# CTSV (Uncharacterized protein), Gallus gallus

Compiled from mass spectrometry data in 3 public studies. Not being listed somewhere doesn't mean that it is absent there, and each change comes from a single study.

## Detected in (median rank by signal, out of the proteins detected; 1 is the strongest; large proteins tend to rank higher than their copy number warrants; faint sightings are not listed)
- liver; #950 of 5300 (1 study)
- chondrogenic micromass culture; #2200 of 5900 (1 study)

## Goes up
- chondrogenic micromass cultures from chicken embryonic limb bud chondroprogenitor cells; day 15 vs day 1 of chondrogenic culture: 5.1× (n=3)
- chondrogenic micromass cultures from chicken embryonic limb bud chondroprogenitor cells; day 6 vs day 1 of chondrogenic culture: 1.8× (n=3)

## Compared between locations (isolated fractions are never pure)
- Gallus gallus embryo cells; migrasomes (collagen) vs cell body: 2.2× lower (n=3)
- Gallus gallus embryo cells; migrasomes (trypsin) vs cell body: 2.3× lower (n=2)